JUND Transcription factor JunD in Homo sapiens (entries 1 to 180 of 361)

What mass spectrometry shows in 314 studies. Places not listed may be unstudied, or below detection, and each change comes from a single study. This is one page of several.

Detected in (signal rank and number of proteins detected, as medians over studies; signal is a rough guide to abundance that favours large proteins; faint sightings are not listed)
- IMR-90 cells	no. 710 of 7500 (1 study)
- T-REx-293 cells	no. 1000 of 8900 (1 study)
- chorionic villus	no. 450 of 680 (1 study)
- PEO1 cells	no. 1400 of 6300 (1 study)
- breast cell lines	no. 890 of 2300 (1 study)
- SK-MEL-147 cells	no. 1700 of 8000 (1 study)
- BeWo b30 cells	no. 1600 of 4000 (1 study)
- NCI-H1975 cells	no. 2200 of 7900 (1 study)
- HCT-15 cells	no. 2000 of 5900 (2 studies, 970 to 2900)
- iPSC-derived retinal pigment epithelium	no. 2200 of 7600 (1 study)
- skin fibroblasts	no. 2000 of 5700 (3 studies, 460 to 3800)
- ARPE-19 cells	no. 2500 of 8300 (1 study)
- tumor pericytes	no. 2100 of 5600 (1 study)
- CD4+ T cells	no. 2500 of 7700 (3 studies, 1700 to 3400)
- MV4-11 cells	no. 2400 of 7000 (4 studies, 2200 to 2600)
- synovial fibroblasts	no. 1400 of 2200 (1 study)
- MCF10A cells	no. 2500 of 7200 (3 studies, 2100 to 4900)
- OVCAR-8 cells	no. 2400 of 6000 (1 study)
- Kasumi-1 cells	no. 1700 of 3000 (1 study)
- OV81.2 cells	no. 2700 of 7200 (1 study)
- oral squamous cell carcinoma	no. 2100 of 4600 (1 study)
- MOLM-13 cells	no. 2800 of 7600 (2 studies)
- CD8+ T cells	no. 1600 of 2600 (1 study)
- leukemic stem/progenitor cells	no. 2900 of 7800 (1 study)
- mobilized peripheral blood CD34+ cells	no. 3000 of 8300 (1 study)
- LM3 cells	no. 2400 of 5300 (1 study)
- mammary epithelial and breast cancer cell lines	no. 2200 of 4300 (1 study)
- bone marrow stromal stem cells	no. 2100 of 3700 (1 study)
- articular chondrocytes	no. 2900 of 7200 (1 study)
- OCI-AML3 cells	no. 1800 of 2900 (1 study)
- BLM cells	no. 3000 of 7700 (1 study)
- monocytes	no. 2200 of 3900 (1 study)
- K029A cells	no. 2800 of 6300 (1 study)
- SCaBER cells	no. 2600 of 5400 (1 study)
- EA.hy926 cells	no. 3100 of 7900 (2 studies, 3000 to 3200)
- KM12 cells	no. 2900 of 6700 (1 study)
- A431 cells	no. 3100 of 8000 (2 studies, 2500 to 3800)
- MD55A3 cells	no. 3100 of 7700 (1 study)
- T-ALL cells	no. 3100 of 7500 (1 study)
- LNCaP AI cells	no. 3000 of 6700 (1 study)
- HT-1080 cells	no. 3500 of 8900 (1 study)
- prostate cancer cells	no. 3700 of 9600 (1 study)
- lymphoma cell lines	no. 3600 of 9100 (1 study)
- U2OS cells	no. 3400 of 7500 (8 studies, middle half 2500 to 4000)
- T cells	no. 2500 of 4200 (4 studies, 1600 to 3000)
- MOLT-4 cells	no. 3100 of 6100 (1 study)
- CD8+ CAR-T cells	no. 3200 of 6400 (1 study)
- 1BR3-hTERT cells	no. 3400 of 7400 (1 study)
- LPS141 cells	no. 3200 of 6600 (1 study)
- Ishikawa cells	no. 3300 of 6800 (1 study)
- K562 cells	no. 3400 of 7100 (8 studies, middle half 2900 to 4000)
- U-87 MG cells	no. 3600 of 7900 (2 studies, 3600 to 3700)
- prostate cancer organoids	no. 3400 of 7100 (1 study)
- NCI-H2030 cells	no. 3200 of 6200 (1 study)
- colon cancer cells	no. 3200 of 6100 (1 study)
- CD4+ CAR-T cells	no. 2900 of 5100 (1 study)
- HFF-1 cells	no. 3500 of 7200 (2 studies, 3500 to 3600)
- A2780 cells	no. 3600 of 7600 (2 studies, 3300 to 3900)
- SW480 cells	no. 3800 of 8500 (3 studies, 3600 to 5900)
- BJ-5ta cells	no. 3300 of 6400 (1 study)
- monocyte-derived mature dendritic cells	no. 2600 of 3800 (1 study)
- Jurkat cells	no. 3700 of 8000 (4 studies, 2600 to 4200)
- cervical squamous cell carcinoma cells	no. 3300 of 6300 (1 study)
- SNU-387 cells	no. 3400 of 6300 (2 studies, 3300 to 3400)
- MDA-MB-231 cells	no. 3200 of 5600 (11 studies, middle half 2700 to 3500)
- BT-549 cells	no. 3000 of 4800 (1 study)
- EBC-1 cells	no. 3600 of 7100 (1 study)
- PANC-1 cells	no. 3900 of 8200 (2 studies, 3500 to 4300)
- AsPC-1 cells	no. 3500 of 6700 (1 study)
- AC16 cells	no. 3500 of 6500 (2 studies, 3300 to 3600)
- KG-1a cells	no. 3300 of 6000 (1 study)
- monocyte-derived mature dendritic cells (Homo sapiens with Human alphaherpesvirus 1)	no. 2700 of 3900 (1 study)
- OV231 cells	no. 3700 of 7200 (1 study)
- EOL-1 cells	no. 3300 of 5900 (1 study)
- HK-2 cells	no. 3000 of 4600 (2 studies, 2800 to 3100)
- RPE-1 cells	no. 3000 of 4600 (1 study)
- hTERT RPE-1 cells	no. 3900 of 7800 (2 studies, 3400 to 4400)
- HCT116 cells	no. 3600 of 6700 (15 studies, middle half 3100 to 4100)
- trophoblast stem cells	no. 2900 of 4400 (1 study)
- gingival fibroblasts (Homo sapiens with Human alphaherpesvirus 1)	no. 3200 of 5200 (1 study)
- PSN1 cells	no. 4200 of 8900 (1 study)
- A375 cells	no. 3800 of 7400 (6 studies, 1500 to 5400)
- luminal progenitor cells	no. 3400 of 5800 (1 study)
- CD34+ hematopoietic stem/progenitor cells	no. 3800 of 7000 (1 study)
- HMC3 cells	no. 4100 of 8100 (2 studies, 3000 to 5100)
- LS174T cells	no. 3500 of 6000 (1 study)
- jejunal enteroids	no. 3700 of 6700 (1 study)
- iPSC-derived macrophages	no. 4400 of 9100 (1 study)
- THP-1 cells	no. 3200 of 4900 (4 studies, 2500 to 4100)
- fibroblasts	no. 3900 of 7500 (2 studies, 3400 to 4500)
- MM.1S cells	no. 3800 of 7000 (3 studies, 2800 to 5700)
- gastric cancer cell lines	no. 4000 of 7500 (1 study)
- THP-1 macrophages	no. 3200 of 4900 (3 studies, 2700 to 4700)
- SK-N-BE(2) cells	no. 4000 of 7600 (1 study)
- T47D cells	no. 3200 of 4800 (1 study)
- granulosa cells	no. 3100 of 4600 (1 study)
- HEK293 cells	no. 4100 of 7700 (5 studies, 3100 to 7200)
- A549-hACE2 cells (Homo sapiens with Severe acute respiratory syndrome coronavirus 2)	no. 3800 of 6700 (1 study)
- N/TERT-1 keratinocytes	no. 3900 of 6900 (1 study)
- A549 cells	no. 4200 of 8000 (8 studies, middle half 3800 to 4600)
- Merkel cell carcinoma xenograft tumor (Homo sapiens with Mus musculus)	no. 4800 of 11000 (1 study)
- induced neurons	no. 4200 of 7800 (2 studies, 3200 to 5100)
- peripheral blood AML blasts	no. 3500 of 5500 (1 study)
- A549-hACE2 cells	no. 3900 of 6700 (1 study)
- MCF-7 cells	no. 4000 of 7000 (12 studies, middle half 3100 to 4700)
- Huh7 cells	no. 4200 of 7800 (6 studies, 3400 to 4800)
- MEG-01 cells	no. 4100 of 7300 (2 studies, 3300 to 4800)
- U1 cells (Homo sapiens with Human immunodeficiency virus 1)	no. 3800 of 6400 (1 study)
- mesenchymal stem cells	no. 4100 of 7500 (1 study)
- SW620 cells	no. 4000 of 7200 (1 study)
- SUM159PT cells	no. 3800 of 6400 (2 studies, 3400 to 4200)
- glioblastoma cells	no. 4500 of 8700 (2 studies, 3100 to 5800)
- NT2-D1 cells	no. 3400 of 5000 (1 study)
- SEM cells	no. 4300 of 8100 (1 study)
- LP-1 cells	no. 4300 of 8100 (1 study)
- MIA PaCa-2 cells	no. 3800 of 6100 (3 studies, 3500 to 3900)
- HPAC cells	no. 3800 of 6100 (1 study)
- LS180 cells	no. 5100 of 11000 (1 study)
- foreskin fibroblasts	no. 4100 of 7200 (1 study)
- DLD-1 cells	no. 4700 of 9300 (2 studies, 4600 to 4900)
- MDA-MB-468 cells	no. 4500 of 8200 (2 studies, 3700 to 5200)
- peripheral blood leukemia cells	no. 3700 of 5500 (1 study)
- PC-3 cells	no. 4300 of 7600 (3 studies, 3700 to 5400)
- 1321N1 cells	no. 5200 of 11000 (1 study)
- dermal fibroblasts	no. 3700 of 5400 (4 studies, 1900 to 4100)
- colon organoids	no. 4300 of 7500 (1 study)
- H460 cells	no. 4100 of 6500 (1 study)
- embryoid bodies	no. 4300 of 7200 (1 study)
- enteroids	no. 4000 of 6300 (1 study)
- Panc 10.05 cells	no. 3700 of 5500 (1 study)
- trophectoderm-like cells	no. 4700 of 8600 (1 study)
- U937 cells	no. 4100 of 6400 (1 study)
- SKOV3-IP1 cells	no. 4000 of 6300 (1 study)
- MDA-MB-231-LM2 cells	no. 3800 of 5600 (1 study)
- jejunal enterocytes	no. 4000 of 6200 (1 study)
- HEK293T cells	no. 4500 of 7800 (6 studies, 2300 to 6600)
- RCC4 cells	no. 4000 of 6300 (1 study)
- GAMG cells	no. 4400 of 7400 (1 study)
- SK-MEL-2 cells	no. 4100 of 6600 (1 study)
- HepG2 cells	no. 4700 of 8200 (6 studies, 3800 to 5700)
- OCI-AML5 cells	no. 3900 of 5900 (1 study)
- SU.86.86 cells	no. 4600 of 7900 (1 study)
- A549-ACE2 cells	no. 3900 of 5700 (1 study)
- MelJuSo cells	no. 4200 of 6700 (1 study)
- LM2 cells	no. 4500 of 7400 (1 study)
- SH-SY5Y cells	no. 4900 of 8700 (5 studies, 4500 to 6100)
- LX-2 cells	no. 4500 of 7300 (2 studies, 4200 to 4800)
- mammary xenograft tumor (Homo sapiens with Mus musculus)	no. 4700 of 8100 (1 study)
- DKFZ-BT66 cells	no. 4000 of 5700 (1 study)
- renal proximal tubular epithelial cells	no. 4600 of 7500 (1 study)
- BT-474 cells	no. 4500 of 7300 (2 studies, 3100 to 5900)
- breast tumor	no. 4400 of 6700 (1 study)
- HMy2.C1R cells	no. 4700 of 7700 (1 study)
- OPM-2 cells	no. 4800 of 8100 (1 study)
- fibroblasts (Homo sapiens with Murine respirovirus)	no. 4600 of 7300 (1 study)
- HaCaT cells	no. 5100 of 9000 (2 studies, 4900 to 5300)
- pancreas	no. 4200 of 6200 (1 study)
- NCI-H660 cells	no. 5200 of 9500 (1 study)
- RKO cells	no. 4600 of 7300 (3 studies, 1600 to 4800)
- MCF7 and T47D cells	no. 4600 of 7400 (1 study)
- cerebral organoids	no. 4700 of 7500 (3 studies, 1500 to 4800)
- LNCaP cells	no. 5100 of 8800 (1 study)
- cholangiocytes	no. 4700 of 7500 (1 study)
- Ewing sarcoma cells	no. 4700 of 7300 (1 study)
- LS1034 cells	no. 4900 of 7900 (1 study)
- ovarian tumor	no. 5300 of 8900 (1 study)
- lentoid bodies	no. 5200 of 8700 (1 study)
- HUVEC	no. 5300 of 8900 (2 studies, 5100 to 5500)
- glioma stem cells	no. 5200 of 8500 (2 studies, 4100 to 6300)
- TEX cells	no. 4600 of 6800 (1 study)
- iPSC-derived neurons	no. 5100 of 8200 (2 studies, 4600 to 5700)
- cancer cell lines	no. 4900 of 7300 (1 study)
- KYSE-270 cells	no. 5200 of 8300 (1 study)
- HAP1 cells	no. 4900 of 7100 (5 studies, 3000 to 5100)
- RC-K8 cells	no. 5100 of 7800 (1 study)
- NALM-6 cells	no. 5200 of 8100 (1 study)
- induced pluripotent stem cells	no. 5200 of 7900 (6 studies, 3100 to 6200)
- Mast97 cells	no. 5500 of 8700 (1 study)
- HT-29 cells	no. 5700 of 9100 (3 studies, 3800 to 5700)
- endothelial colony forming cells	no. 5400 of 8300 (1 study)